== Central carbon and nucleotide metabolites in the liver of vehicle-treated male ZDF rats ==

Zucker diabetic fatty (ZDF) rats carry a leptin receptor mutation that makes males obese and progressively diabetic. These livers come from 17-week-old males that received the gum arabic vehicle by mouth twice daily for six weeks as controls in a study of the liver-targeted mitochondrial uncoupler OPC-163493. Polar metabolites of glycolysis, the TCA cycle, the pentose phosphate pathway and nucleotide metabolism were quantified by capillary electrophoresis-mass spectrometry against standards.

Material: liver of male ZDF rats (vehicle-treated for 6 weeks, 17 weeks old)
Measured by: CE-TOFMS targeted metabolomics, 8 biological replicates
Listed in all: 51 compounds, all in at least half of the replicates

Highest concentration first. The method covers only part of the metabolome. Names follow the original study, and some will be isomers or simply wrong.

Lactic acid
Glycerol 3-phosphate
AMP
Malic acid
ATP
ADP
Succinic acid
NAD+
UDP-glucose
NADP+
Fumaric acid
IMP
Glucose 6-phosphate
GMP
Coenzyme A
Ribose 1-phosphate
Citric acid
2,3-Bisphosphoglyceric acid
Sedoheptulose 7-phosphate
Pyruvic acid
Fructose 6-phosphate
Xanthine
GTP
Ribose 5-phosphate
Dihydroxyacetone phosphate
GDP
Adenylosuccinic acid
6-Phosphogluconic acid
Glucose 1-phosphate
ADP-ribose
Ribulose 5-phosphate
Xylulose 5-phosphate
N-Acetylglutamic acid
Fructose 1-phosphate
NADPH
Galactose 1-phosphate
3-Phosphoglyceric acid
Acetyl-CoA
Fructose 1,6-bisphosphate
NADH
Phosphocreatine
Uric acid
Phosphoenolpyruvic acid
2-Hydroxyglutaric acid
2-Phosphoglyceric acid
cis-Aconitic acid
cAMP
N-Carbamoylaspartic acid
XMP
HMG-CoA
PRPP | detected in 7 of 8

Lactate leads the list, followed by glycerol 3-phosphate, malate and the adenine nucleotides. AMP exceeds ATP, which often reflects ATP breakdown in the short interval before the tissue is frozen. Phosphorylated sugars of glycolysis and the pentose phosphate pathway, as well as acyl-CoAs, are present at much lower levels.